Title: LOC106590529 – Lipocalin-like in Salmo salar [A0A1S3QB59]

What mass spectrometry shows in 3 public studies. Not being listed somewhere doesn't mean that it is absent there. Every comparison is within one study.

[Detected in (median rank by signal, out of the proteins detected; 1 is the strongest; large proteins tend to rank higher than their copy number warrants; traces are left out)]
- telencephalon [no. 540 of 9700 (1 study)]
- medulla oblongata [no. 660 of 9100 (1 study)]
- optic tectum [no. 710 of 9400 (1 study)]
- cerebellum [no. 750 of 9300 (1 study)]
- blood serum [no. 170 of 440 (1 study)]
- blood plasma [no. 160 of 370 (1 study)]
- pituitary gland [no. 1400 of 9400 (1 study)]